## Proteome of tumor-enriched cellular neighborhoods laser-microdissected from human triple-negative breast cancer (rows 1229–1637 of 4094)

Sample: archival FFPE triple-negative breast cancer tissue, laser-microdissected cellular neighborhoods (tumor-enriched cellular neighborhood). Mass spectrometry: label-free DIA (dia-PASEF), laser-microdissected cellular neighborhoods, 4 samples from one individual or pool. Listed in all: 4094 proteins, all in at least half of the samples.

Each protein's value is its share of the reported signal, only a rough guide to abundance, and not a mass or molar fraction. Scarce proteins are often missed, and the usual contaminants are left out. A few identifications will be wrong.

TFAM, Transcription factor A, mitochondrial [120 ppm, detected in 3 of 4]
COX7A2, Cytochrome c oxidase subunit 7A2, mitochondrial [120 ppm]
ENDOD1, Endonuclease domain-containing 1 protein [120 ppm]
LSR, Lipolysis-stimulated lipoprotein receptor [120 ppm]
CAPRIN1, Caprin-1 [120 ppm]
CPT2, Carnitine O-palmitoyltransferase 2, mitochondrial [120 ppm]
NSFL1C, NSFL1 cofactor p47 [120 ppm]
DBNL, Drebrin-like protein [120 ppm]
PSME3, Proteasome activator complex subunit 3 [120 ppm]
MPST, 3-mercaptopyruvate sulfurtransferase [120 ppm]
BZW1, eIF5-mimic protein 2 [120 ppm]
DERL1, Derlin-1 [120 ppm]
SMARCC2, SWI/SNF complex subunit SMARCC2 [120 ppm]
NCKAP1, Nck-associated protein 1 [120 ppm]
PSMD1, 26S proteasome non-ATPase regulatory subunit 1 [120 ppm]
SLC44A2, Choline transporter-like protein 2 [120 ppm]
MAPK3, Mitogen-activated protein kinase 3 [120 ppm]
UBXN1, UBX domain-containing protein 1 [120 ppm]
EFHD2, EF-hand domain-containing protein D2 [120 ppm]
HSPA4, Heat shock 70 kDa protein 4 [120 ppm]
DENR, Density-regulated protein [120 ppm, detected in 3 of 4]
PRKAR1A, cAMP-dependent protein kinase type I-alpha regulatory subunit [120 ppm]
STX7, Syntaxin-7 [120 ppm]
ERGIC1, Endoplasmic reticulum-Golgi intermediate compartment protein 1 [120 ppm]
ABI1, Abl interactor 1 [120 ppm]
COASY, Bifunctional coenzyme A synthase [120 ppm]
DIAPH1, Protein diaphanous homolog 1 [120 ppm]
ARFIP1, Arfaptin-1 [120 ppm]
MYO6, Unconventional myosin-VI [120 ppm]
CUL4B, Cullin-4B [120 ppm]
POLR2E, DNA-directed RNA polymerases I, II, and III subunit RPABC1 [120 ppm]
VTA1, Vacuolar protein sorting-associated protein VTA1 homolog [120 ppm]
CSK, Tyrosine-protein kinase CSK [120 ppm]
NFIB, Nuclear factor 1 B-type [120 ppm]
MRPS23, Small ribosomal subunit protein mS23 [120 ppm]
PPA2, Inorganic pyrophosphatase 2, mitochondrial [120 ppm]
GBP2, Guanylate-binding protein 2 [120 ppm]
CASP1, Caspase-1 [120 ppm, detected in 3 of 4]
PDIA5, Protein disulfide-isomerase A5 [120 ppm]
PLAA, Phospholipase A-2-activating protein [120 ppm]
AGL, Glycogen debranching enzyme [120 ppm]
LYPLA2, Acyl-protein thioesterase 2 [120 ppm, detected in 3 of 4]
EFTUD2, 116 kDa U5 small nuclear ribonucleoprotein component [120 ppm]
P4HA2, Prolyl 4-hydroxylase subunit alpha-2 [120 ppm]
FN3KRP, Ketosamine-3-kinase [120 ppm]
NUP210, Nuclear pore membrane glycoprotein 210 [120 ppm]
NUDCD2, NudC domain-containing protein 2 [120 ppm, detected in 3 of 4]
ESYT1, Extended synaptotagmin-1 [110 ppm]
SART3, Spliceosome associated factor 3, U4/U6 recycling protein [110 ppm]
CC2D1B, Coiled-coil and C2 domain-containing protein 1B [110 ppm, detected in 3 of 4]
YES1, Tyrosine-protein kinase Yes [110 ppm, detected in 3 of 4]
AP1M2, AP-1 complex subunit mu-2 [110 ppm]
IST1, IST1 homolog [110 ppm]
TMEM109, Voltage-gated monoatomic cation channel TMEM109 [110 ppm]
PSMD4, 26S proteasome non-ATPase regulatory subunit 4 [110 ppm]
EIF4G2, Eukaryotic translation initiation factor 4 gamma 2 [110 ppm]
CHID1, Chitinase domain-containing protein 1 [110 ppm, detected in 2 of 4]
ROCK2, Rho-associated protein kinase 2 [110 ppm]
ATP2B4, Plasma membrane calcium-transporting ATPase 4 [110 ppm]
LSM6, U6 snRNA-associated Sm-like protein LSm6 [110 ppm]
ACAA1, 3-ketoacyl-CoA thiolase, peroxisomal [110 ppm]
DRG1, Developmentally-regulated GTP-binding protein 1 [110 ppm]
PLGRKT, Plasminogen receptor (KT) [110 ppm]
ATP6AP2, Renin receptor [110 ppm]
TCIRG1, V-type proton ATPase 116 kDa subunit a 3 [110 ppm]
GINS3, DNA replication complex GINS protein PSF3 [110 ppm, detected in 3 of 4]
CBR3, Carbonyl reductase [NADPH] 3 [110 ppm]
PHF5A, PHD finger-like domain-containing protein 5A [110 ppm]
CNPY2, Protein canopy homolog 2 [110 ppm]
UFM1, Ubiquitin-fold modifier 1 [110 ppm]
LAMB1, Laminin subunit beta-1 [110 ppm]
IPO7, Importin-7 [110 ppm]
ABCF3, ATP-binding cassette sub-family F member 3 [110 ppm]
OSTF1, Osteoclast-stimulating factor 1 [110 ppm]
SPTBN2, Spectrin beta chain, non-erythrocytic 2 [110 ppm]
NEK9, Serine/threonine-protein kinase Nek9 [110 ppm]
YARS1, Tyrosine--tRNA ligase, cytoplasmic [110 ppm]
EPCAM, Epithelial cell adhesion molecule [110 ppm]
CA2, Carbonic anhydrase 2 [110 ppm]
LMF2, Lipase maturation factor 2 [110 ppm]
RPA1, Replication protein A 70 kDa DNA-binding subunit [110 ppm]
UQCRB, Cytochrome b-c1 complex subunit 7 [110 ppm]
CTPS1, CTP synthase 1 [110 ppm]
HNRNPUL2, Heterogeneous nuclear ribonucleoprotein U-like protein 2 [110 ppm]
PURA, Transcriptional activator protein Pur-alpha [110 ppm]
YKT6, Synaptobrevin homolog YKT6 [110 ppm]
SEC61A1, Protein transport protein Sec61 subunit alpha isoform 1 [110 ppm]
DCTN2, Dynactin subunit 2 [110 ppm]
RDH14, Retinol dehydrogenase 14 [110 ppm]
HRG, Histidine-rich glycoprotein [110 ppm]
RPL10, Large ribosomal subunit protein uL16 [110 ppm]
PPME1, Protein phosphatase methylesterase 1 [110 ppm]
RAD21, Double-strand-break repair protein rad21 homolog [110 ppm]
ALDH7A1, Alpha-aminoadipic semialdehyde dehydrogenase [110 ppm]
UBLCP1, Ubiquitin-like domain-containing CTD phosphatase 1 [110 ppm]
CORO1C, Coronin-1C [110 ppm]
RABIF, Guanine nucleotide exchange factor MSS4 [110 ppm]
HMGB3, High mobility group protein B3 [110 ppm]
PAPSS1, Bifunctional 3'-phosphoadenosine 5'-phosphosulfate synthase 1 [110 ppm]
COMT, Catechol O-methyltransferase [110 ppm]
NAA15, N-alpha-acetyltransferase 15, NatA auxiliary subunit [110 ppm]
HEBP1, Heme-binding protein 1 [110 ppm]
H2AC21, Histone H2A type 2-B [110 ppm]
CSNK2A1/CSNK2A3, Casein kinase II subunit alpha [110 ppm]
SPCS2, Signal peptidase complex subunit 2 [110 ppm, detected in 3 of 4]
LGALS7, Galectin-7 [110 ppm]
SFXN1, Sideroflexin-1 [110 ppm]
IPO4, Importin-4 [110 ppm]
RPL18A, Large ribosomal subunit protein eL20 [110 ppm]
RAB4A, Ras-related protein Rab-4A [110 ppm]
S100A10, Protein S100-A10 [110 ppm]
SNX2, Sorting nexin-2 [110 ppm]
BRIX1, Ribosome biogenesis protein BRX1 homolog [110 ppm]
ADRM1, Proteasomal ubiquitin receptor ADRM1 [110 ppm]
ZRANB2, Zinc finger Ran-binding domain-containing protein 2 [110 ppm, detected in 3 of 4]
DNMT1, DNA (cytosine-5)-methyltransferase 1 [110 ppm]
SUPT6H, Transcription elongation factor SPT6 [110 ppm]
SH3GLB1, Endophilin-B1 [110 ppm]
SH3BGRL, Adapter SH3BGRL [110 ppm]
PTK7, Inactive tyrosine-protein kinase 7 [110 ppm]
GAK, Cyclin-G-associated kinase [110 ppm]
CSRP2, Cysteine and glycine-rich protein 2 [110 ppm, detected in 3 of 4]
DYNC1I2, Cytoplasmic dynein 1 intermediate chain 2 [110 ppm]
AAMDC, Mth938 domain-containing protein [110 ppm]
THEM6, Protein THEM6 [110 ppm, detected in 3 of 4]
MRPL22, Large ribosomal subunit protein uL22m [110 ppm]
BCAS2, Pre-mRNA-splicing factor SPF27 [110 ppm]
SNRPGP15/SNRPG, Putative small nuclear ribonucleoprotein G-like protein 15 [110 ppm]
ASPSCR1, Tether containing UBX domain for GLUT4 [110 ppm]
GYG1, Glycogenin-1 [110 ppm]
PPCS, Phosphopantothenate--cysteine ligase [110 ppm]
TMEM33, Transmembrane protein 33 [110 ppm]
PEF1, Peflin [110 ppm]
DDT, D-dopachrome decarboxylase [110 ppm]
EIF2B5, Translation initiation factor eIF2B subunit epsilon [110 ppm]
GPX4, Phospholipid hydroperoxide glutathione peroxidase GPX4 [110 ppm]
RALB, Ras-related protein Ral-B [110 ppm]
MATN2, Matrilin-2 [110 ppm]
LTA4H, Leukotriene A-4 hydrolase [110 ppm]
CCAR2, Cell cycle and apoptosis regulator protein 2 [110 ppm]
CYC1, Cytochrome c1, heme protein, mitochondrial [110 ppm]
MRPL19, Large ribosomal subunit protein bL19m [110 ppm]
C4BPA, C4b-binding protein alpha chain [110 ppm]
PARP12, Protein mono-ADP-ribosyltransferase PARP12 [110 ppm]
VAPA, Vesicle-associated membrane protein-associated protein A [110 ppm]
MMP14, Matrix metalloproteinase-14 [110 ppm, detected in 3 of 4]
CDKN2A, Cyclin-dependent kinase inhibitor 2A [110 ppm]
PGM2L1, Glucose 1,6-bisphosphate synthase [110 ppm]
DTYMK, Thymidylate kinase [110 ppm]
PFDN6, Prefoldin subunit 6 [110 ppm]
TOP1, DNA topoisomerase 1 [110 ppm]
EIF3I, Eukaryotic translation initiation factor 3 subunit I [110 ppm]
TMED4, Transmembrane emp24 domain-containing protein 4 [110 ppm]
TBK1, Serine/threonine-protein kinase TBK1 [110 ppm]
PCYT1A, Choline-phosphate cytidylyltransferase A [110 ppm]
TRA2A, Transformer-2 protein homolog alpha [110 ppm]
NAXE, NAD(P)H-hydrate epimerase [110 ppm]
TSC22D1, TSC22 domain family protein 1 [100 ppm, detected in 3 of 4]
SLC25A1, Tricarboxylate transport protein, mitochondrial [100 ppm]
FBLN5, Fibulin-5 [100 ppm]
TM9SF4, Transmembrane 9 superfamily member 4 [100 ppm]
DARS2, Aspartate--tRNA ligase, mitochondrial [100 ppm]
NCCRP1, F-box only protein 50 [100 ppm]
PKP1, Plakophilin-1 [100 ppm, detected in 3 of 4]
RELA, Transcription factor p65 [100 ppm]
EPS8L2, Epidermal growth factor receptor kinase substrate 8-like protein 2 [100 ppm]
TCOF1, Treacle protein [100 ppm]
GLB1, Beta-galactosidase [100 ppm]
ICAM1, Intercellular adhesion molecule 1 [100 ppm]
SDCBP, Syntenin-1 [100 ppm]
LETM1, Mitochondrial proton/calcium exchanger protein [100 ppm]
TRIM47, E3 ubiquitin-protein ligase TRIM47 [100 ppm]
DCTN3, Dynactin subunit 3 [100 ppm, detected in 3 of 4]
COPS3, COP9 signalosome complex subunit 3 [100 ppm]
PSMB5, Proteasome subunit beta type-5 [100 ppm]
EML4, Echinoderm microtubule-associated protein-like 4 [100 ppm]
MAP7, Ensconsin [100 ppm, detected in 3 of 4]
IARS2, Isoleucine--tRNA ligase, mitochondrial [100 ppm]
DTX3L, E3 ubiquitin-protein ligase DTX3L [100 ppm]
RBM17, Splicing factor 45 [100 ppm]
ANP32E, Acidic leucine-rich nuclear phosphoprotein 32 family member E [100 ppm]
C8orf82, UPF0598 protein C8orf82 [100 ppm]
MSTO1, Protein misato homolog 1 [100 ppm, detected in 3 of 4]
PICALM, Phosphatidylinositol-binding clathrin assembly protein [100 ppm]
PARP14, Protein mono-ADP-ribosyltransferase PARP14 [100 ppm]
CHMP1A, Charged multivesicular body protein 1a [100 ppm]
CFB, Complement factor B [100 ppm]
LLGL2, LLGL scribble cell polarity complex component 2 [100 ppm]
MCCC1, Methylcrotonoyl-CoA carboxylase subunit alpha, mitochondrial [100 ppm]
GC, Vitamin D-binding protein [100 ppm]
IDH3A, Isocitrate dehydrogenase [NAD] subunit alpha, mitochondrial [100 ppm]
NRAS, GTPase NRas [100 ppm]
EMC1, ER membrane protein complex subunit 1 [100 ppm]
MOV10, Helicase MOV-10 [100 ppm]
CST4, Cystatin-S [100 ppm]
SRC, Proto-oncogene tyrosine-protein kinase Src [100 ppm]
DDX19A, ATP-dependent RNA helicase DDX19A [100 ppm]
IDI1, Isopentenyl-diphosphate Delta-isomerase 1 [100 ppm]
MFAP1, Microfibrillar-associated protein 1 [100 ppm, detected in 3 of 4]
BAZ1B, Tyrosine-protein kinase BAZ1B [100 ppm]
GGH, Gamma-glutamyl hydrolase [100 ppm]
ECPAS, Proteasome adapter and scaffold protein ECM29 [100 ppm]
GMDS, GDP-mannose 4,6 dehydratase [100 ppm]
CHORDC1, Cysteine and histidine-rich domain-containing protein 1 [100 ppm, detected in 3 of 4]
RAB35, Ras-related protein Rab-35 [100 ppm]
CD44, CD44 antigen [100 ppm]
SCFD1, Sec1 family domain-containing protein 1 [100 ppm]
XRN2, 5'-3' exoribonuclease 2 [100 ppm]
THNSL1, Threonine synthase-like 1 [100 ppm]
SF3B6, Splicing factor 3B subunit 6 [100 ppm]
SAR1B, Small COPII coat GTPase SAR1B [100 ppm]
EIF3J, Eukaryotic translation initiation factor 3 subunit J [100 ppm]
EIF2B4, Translation initiation factor eIF2B subunit delta [100 ppm]
MTCH1, Mitochondrial carrier homolog 1 [100 ppm]
PPL, Periplakin [100 ppm]
OXSR1, Serine/threonine-protein kinase OSR1 [100 ppm]
PDAP1, 28 kDa heat- and acid-stable phosphoprotein [100 ppm]
NDUFA4, Cytochrome c oxidase subunit NDUFA4 [100 ppm]
B4GALT1, Beta-1,4-galactosyltransferase 1 [99 ppm]
HEXB, Beta-hexosaminidase subunit beta [99 ppm, detected in 3 of 4]
PSMB7, Proteasome subunit beta type-7 [99 ppm]
KYAT3, Kynurenine--oxoglutarate transaminase 3 [99 ppm]
IFI16, Gamma-interferon-inducible protein 16 [99 ppm]
DDX46, Probable ATP-dependent RNA helicase DDX46 [99 ppm]
DYNC1LI1, Cytoplasmic dynein 1 light intermediate chain 1 [99 ppm]
SH3BGRL3, SH3 domain-binding glutamic acid-rich-like protein 3 [99 ppm, detected in 3 of 4]
BCLAF1, Bcl-2-associated transcription factor 1 [99 ppm, detected in 3 of 4]
GOLGA3, Golgin subfamily A member 3 [99 ppm, detected in 3 of 4]
DNAJC8, DnaJ homolog subfamily C member 8 [98 ppm]
GCN1, Stalled ribosome sensor GCN1 [98 ppm]
CTBP1, C-terminal-binding protein 1 [98 ppm]
ITGA3, Integrin alpha-3 [98 ppm]
SLC25A11, Mitochondrial 2-oxoglutarate/malate carrier protein [98 ppm]
AP1G1, AP-1 complex subunit gamma-1 [98 ppm]
DNAJB2, DnaJ homolog subfamily B member 2 [98 ppm, detected in 3 of 4]
CDC42, Cell division control protein 42 homolog [98 ppm]
DFFA, DNA fragmentation factor subunit alpha [98 ppm]
HARS2, Histidine--tRNA ligase, mitochondrial [98 ppm]
EMC2, ER membrane protein complex subunit 2 [98 ppm]
ABCF1, ATP-binding cassette sub-family F member 1 [98 ppm]
TRMT10C, tRNA methyltransferase 10 homolog C [98 ppm]
TRIP11, Thyroid receptor-interacting protein 11 [98 ppm]
TCEA1, Transcription elongation factor A protein 1 [98 ppm]
TMOD3, Tropomodulin-3 [98 ppm]
PTCD3, Small ribosomal subunit protein mS39 [97 ppm]
RBM10, RNA-binding protein 10 [97 ppm]
A1BG, Alpha-1B-glycoprotein [97 ppm]
AGPS, Alkyldihydroxyacetonephosphate synthase, peroxisomal [97 ppm]
CDV3, Protein CDV3 homolog [97 ppm]
ITIH1, Inter-alpha-trypsin inhibitor heavy chain H1 [97 ppm]
UPF1, Regulator of nonsense transcripts 1 [97 ppm]
STING1, Stimulator of interferon genes protein [97 ppm]
CALD1, Caldesmon [97 ppm]
CSDE1, Cold shock domain-containing protein E1 [97 ppm]
ADPRS, ADP-ribosylhydrolase ARH3 [97 ppm]
PTPN11, Tyrosine-protein phosphatase non-receptor type 11 [96 ppm, detected in 3 of 4]
EIF2B2, Translation initiation factor eIF2B subunit beta [96 ppm, detected in 3 of 4]
FSCN1, Fascin [96 ppm]
ESRP1, Epithelial splicing regulatory protein 1 [96 ppm]
ARFGAP2, ADP-ribosylation factor GTPase-activating protein 2 [96 ppm]
PYCR2, Pyrroline-5-carboxylate reductase 2 [96 ppm]
GOLGB1, Golgin subfamily B member 1 [96 ppm]
COX4I1, Cytochrome c oxidase subunit 4 isoform 1, mitochondrial [96 ppm]
USP9X, Ubiquitin carboxyl-terminal hydrolase 9X [96 ppm]
MYBBP1A, Myb-binding protein 1A [96 ppm]
GTF2F1, General transcription factor IIF subunit 1 [96 ppm]
PPAT, Amidophosphoribosyltransferase [96 ppm]
NUP160, Nuclear pore complex protein Nup160 [96 ppm]
UTRN, Utrophin [96 ppm]
DDX60, Probable ATP-dependent RNA helicase DDX60 [96 ppm]
FLII, Protein flightless-1 homolog [96 ppm]
DNAJA3, DnaJ homolog subfamily A member 3, mitochondrial [95 ppm]
SAMD9, Sterile alpha motif domain-containing protein 9 [95 ppm]
SART1, U4/U6.U5 tri-snRNP-associated protein 1 [95 ppm]
NID2, Nidogen-2 [95 ppm]
CDH1, Cadherin-1 [95 ppm]
RMDN3, Regulator of microtubule dynamics protein 3 [95 ppm]
MSH6, DNA mismatch repair protein Msh6 [95 ppm]
SF3A3, Splicing factor 3A subunit 3 [95 ppm]
HIP1, Huntingtin-interacting protein 1 [95 ppm]
ACYP2, Acylphosphatase-2 [95 ppm]
PRKACA, cAMP-dependent protein kinase catalytic subunit alpha [95 ppm]
RALA, Ras-related protein Ral-A [94 ppm]
RRP1, Ribosomal RNA processing protein 1 homolog A [94 ppm]
CELF1, CUGBP Elav-like family member 1 [94 ppm]
TPM2, Tropomyosin beta chain [94 ppm, detected in 3 of 4]
MRPL38, Large ribosomal subunit protein mL38 [94 ppm]
DNAJC3, DnaJ homolog subfamily C member 3 [94 ppm]
LEMD2, LEM domain-containing protein 2 [94 ppm]
PLOD2, Procollagen-lysine,2-oxoglutarate 5-dioxygenase 2 [94 ppm]
DDX27, Probable ATP-dependent RNA helicase DDX27 [94 ppm]
UBAP2L, Ubiquitin-associated protein 2-like [94 ppm]
BROX, BRO1 domain-containing protein BROX [93 ppm]
IK, Protein Red [93 ppm]
ATP6V1H, V-type proton ATPase subunit H [93 ppm]
OCIAD1, OCIA domain-containing protein 1 [93 ppm]
UBR4, E3 ubiquitin-protein ligase UBR4 [93 ppm]
MBOAT7, Membrane-bound acylglycerophosphatidylinositol O-acyltransferase MBOAT7 [93 ppm]
PPM1G, Protein phosphatase 1G [93 ppm]
PES1, Pescadillo homolog [93 ppm]
LRRC40, Leucine-rich repeat-containing protein 40 [93 ppm]
ANP32A, Acidic leucine-rich nuclear phosphoprotein 32 family member A [93 ppm, detected in 3 of 4]
IFI35, Interferon-induced 35 kDa protein [93 ppm]
ITGAV, Integrin alpha-V [92 ppm]
PIP4K2C, Phosphatidylinositol 5-phosphate 4-kinase type-2 gamma [92 ppm]
RBM4, RNA-binding protein 4 [92 ppm]
SH3GLB2, Endophilin-B2 [92 ppm]
CBFB, Core-binding factor subunit beta [92 ppm]
RDX, Radixin [92 ppm]
MSH2, DNA mismatch repair protein Msh2 [92 ppm]
SNX6, Sorting nexin-6 [92 ppm]
SQOR, Sulfide:quinone oxidoreductase, mitochondrial [92 ppm]
TSG101, Tumor susceptibility gene 101 protein [92 ppm]
SLC25A12, Electrogenic aspartate/glutamate antiporter SLC25A12, mitochondrial [92 ppm]
ISG20, Interferon-stimulated gene 20 kDa protein [92 ppm]
STAT2, Signal transducer and activator of transcription 2 [92 ppm]
SLC27A3, Long-chain fatty acid transport protein 3 [92 ppm]
COPS6, COP9 signalosome complex subunit 6 [92 ppm]
PYCARD, Apoptosis-associated speck-like protein containing a CARD [91 ppm]
PNN, Pinin [91 ppm]
RRM2, Ribonucleoside-diphosphate reductase subunit M2 [91 ppm]
MACROH2A2, Core histone macro-H2A.2 [91 ppm]
HDHD3, Haloacid dehalogenase-like hydrolase domain-containing protein 3 [90 ppm]
PSMG2, Proteasome assembly chaperone 2 [90 ppm]
SUCLA2, Succinate--CoA ligase [ADP-forming] subunit beta, mitochondrial [90 ppm]
LIN7C, Protein lin-7 homolog C [90 ppm]
ECHDC3, Enoyl-CoA hydratase domain-containing protein 3, mitochondrial [90 ppm]
MAGED1, Melanoma-associated antigen D1 [90 ppm]
PREB, Guanine nucleotide-exchange factor SEC12 [90 ppm]
EHD1, EH domain-containing protein 1 [90 ppm]
PACS1, Phosphofurin acidic cluster sorting protein 1 [90 ppm]
PXDN, Peroxidasin homolog [89 ppm]
PFDN5, Prefoldin subunit 5 [89 ppm]
SNAP29, Synaptosomal-associated protein 29 [89 ppm, detected in 3 of 4]
ACADS, Short-chain specific acyl-CoA dehydrogenase, mitochondrial [89 ppm]
PEA15, Astrocytic phosphoprotein PEA-15 [89 ppm]
SCO1, Protein SCO1 homolog, mitochondrial [89 ppm]
CASK, Peripheral plasma membrane protein CASK [89 ppm]
KPNA4, Importin subunit alpha-3 [89 ppm]
MAGOH, Protein mago nashi homolog [89 ppm]
TTC1, Tetratricopeptide repeat protein 1 [89 ppm]
IRF2BP2, Interferon regulatory factor 2-binding protein 2 [89 ppm]
RBM25, RNA-binding protein 25 [89 ppm]
COPZ1, Coatomer subunit zeta-1 [89 ppm]
EIF5, Eukaryotic translation initiation factor 5 [88 ppm]
UBE2O, (E3-independent) E2 ubiquitin-conjugating enzyme [88 ppm]
ZNF185, Zinc finger protein 185 [88 ppm, detected in 3 of 4]
NAT10, RNA cytidine acetyltransferase [88 ppm]
ACOX1, Peroxisomal acyl-coenzyme A oxidase 1 [88 ppm]
RAP2C, Ras-related protein Rap-2c [88 ppm]
HLA-DPB1, HLA class II histocompatibility antigen, DP beta 1 chain [88 ppm]
GPX1, Glutathione peroxidase 1 [88 ppm]
CYB5B, Cytochrome b5 type B [88 ppm]
MBNL1, Muscleblind-like protein 1 [88 ppm]
DERA, Deoxyribose-phosphate aldolase [88 ppm]
VPS29, Vacuolar protein sorting-associated protein 29 [88 ppm]
USP7, Ubiquitin carboxyl-terminal hydrolase 7 [88 ppm]
HGS, Hepatocyte growth factor-regulated tyrosine kinase substrate [88 ppm]
PCYT2, Ethanolamine-phosphate cytidylyltransferase [88 ppm]
MRPL17, Large ribosomal subunit protein bL17m [88 ppm]
NTPCR, Cancer-related nucleoside-triphosphatase [88 ppm]
GCDH, Glutaryl-CoA dehydrogenase, mitochondrial [87 ppm]
RSU1, Ras suppressor protein 1 [87 ppm]
GPT, Alanine aminotransferase 1 [87 ppm]
SEC63, Translocation protein SEC63 homolog [87 ppm]
FNTA, Protein farnesyltransferase/geranylgeranyltransferase type-1 subunit alpha [87 ppm]
UBA6, Ubiquitin-like modifier-activating enzyme 6 [87 ppm]
DBN1, Drebrin [87 ppm]
HCFC1, Host cell factor 1 [87 ppm]
SMARCE1, SWI/SNF-related matrix-associated actin-dependent regulator of chromatin subfamily E member 1 [87 ppm]
POGLUT1, Protein O-glucosyltransferase 1 [87 ppm]
HTATSF1, 17S U2 SnRNP complex component HTATSF1 [87 ppm]
ADD1, Alpha-adducin [87 ppm]
AP1S1, AP-1 complex subunit sigma-1A [87 ppm]
POLDIP2, Polymerase delta-interacting protein 2 [87 ppm]
PRPF31, U4/U6 small nuclear ribonucleoprotein Prp31 [87 ppm]
PSMB10, Proteasome subunit beta type-10 [87 ppm]
ATP5PF, ATP synthase peripheral stalk subunit F6, mitochondrial [87 ppm]
INF2, Inverted formin-2 [87 ppm]
GNAQ, Guanine nucleotide-binding protein G(q) subunit alpha [86 ppm]
ERMP1, Endoplasmic reticulum metallopeptidase 1 [86 ppm]
VAC14, Protein VAC14 homolog [86 ppm]
AARS2, Alanine--tRNA ligase, mitochondrial [86 ppm]
QNG1, Queuosine 5'-phosphate N-glycosylase/hydrolase [86 ppm]
PPP2R2A, Serine/threonine-protein phosphatase 2A 55 kDa regulatory subunit B alpha isoform [86 ppm]
PRXL2A, Peroxiredoxin-like 2A [86 ppm]
TUBA1A, Tubulin alpha-1A chain [86 ppm]
PRPF4, U4/U6 small nuclear ribonucleoprotein Prp4 [86 ppm]
VMA12, Vacuolar ATPase assembly protein VMA12 [86 ppm]
POLD1, DNA polymerase delta catalytic subunit [86 ppm]
SAFB2, Scaffold attachment factor B2 [86 ppm]
RPS12, Small ribosomal subunit protein eS12 [86 ppm]
MRPL37, Large ribosomal subunit protein mL37 [86 ppm]
MRPL58, Large ribosomal subunit protein mL62 [86 ppm]
CLUH, Clustered mitochondria protein homolog [85 ppm]
RAE1, mRNA export factor RAE1 [85 ppm]
GNPDA1, Glucosamine-6-phosphate deaminase 1 [85 ppm]
NTMT1, N-terminal Xaa-Pro-Lys N-methyltransferase 1 [85 ppm]
TIPRL, TIP41-like protein [85 ppm]
SMCHD1, Structural maintenance of chromosomes flexible hinge domain-containing protein 1 [85 ppm]
NEK7, Serine/threonine-protein kinase Nek7 [85 ppm]
CUL2, Cullin-2 [85 ppm]
DNAJC11, DnaJ homolog subfamily C member 11 [85 ppm]
ILKAP, Integrin-linked kinase-associated serine/threonine phosphatase 2C [85 ppm]
ELMOD2, ELMO domain-containing protein 2 [84 ppm, detected in 3 of 4]
LAMB2, Laminin subunit beta-2 [84 ppm]
NUP133, Nuclear pore complex protein Nup133 [84 ppm]
UBAC2, Ubiquitin-associated domain-containing protein 2 [84 ppm]
SNRPB2, U2 small nuclear ribonucleoprotein B'' [84 ppm]